# Gas6 Growth arrest-specific protein 6 in Rattus norvegicus

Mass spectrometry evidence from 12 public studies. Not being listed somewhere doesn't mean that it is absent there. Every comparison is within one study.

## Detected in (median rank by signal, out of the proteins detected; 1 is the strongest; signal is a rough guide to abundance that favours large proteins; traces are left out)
urine: no. 520 of 1900 (1 study)
bronchoalveolar lavage fluid: no. 570 of 1100 (1 study)
bone marrow mesenchymal stromal cells: no. 1700 of 7300 (1 study)
cerebrospinal fluid: no. 670 of 990 (1 study)
INS-1E cells: no. 3500 of 10000 (1 study)
astrocytes: no. 2500 of 3700 (1 study)
neurointermediate lobe of pituitary: no. 4200 of 7400 (2 studies, 4000 to 4300)
heart: no. 4200 of 6700 (1 study)

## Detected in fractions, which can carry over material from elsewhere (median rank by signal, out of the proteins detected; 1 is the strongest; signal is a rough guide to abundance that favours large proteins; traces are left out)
INS-1E cells, membranes: no. 2100 of 9300 (1 study)

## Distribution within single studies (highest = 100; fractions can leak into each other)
fractions of INS-1E cells: membranes 100, whole 50, nucleus 38, cytoplasm 12

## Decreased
membrane-enriched fraction of rat L6 myoblast cell line differentiated into myotubes; 1 day of differentiation vs undifferentiated myoblasts: 1.4× (n=3)
membrane-enriched fraction of rat L6 myoblast cell line differentiated into myotubes; 3 days of differentiation vs undifferentiated myoblasts: 2.7× (n=3)
membrane-enriched fraction of rat L6 myoblast cell line differentiated into myotubes; 7-day myotubes vs undifferentiated myoblasts: 2.7× (n=3)
neonatal rat ventricular myocytes in culture; Tbx18 transduction vs GFP transduction: 1.3× (n=5)

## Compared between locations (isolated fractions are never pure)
femoral bone tissue of rats; defect callus with scaffold vs contralateral bone, non-diabetic rats, 21 days: 1.8× lower (n=4)
Rattus norvegicus INS-1E cells; cytoplasm vs total lysate: 6.1× lower (n=3)
Rattus norvegicus INS-1E cells; membrane fraction vs total lysate: 1.6× higher (n=3)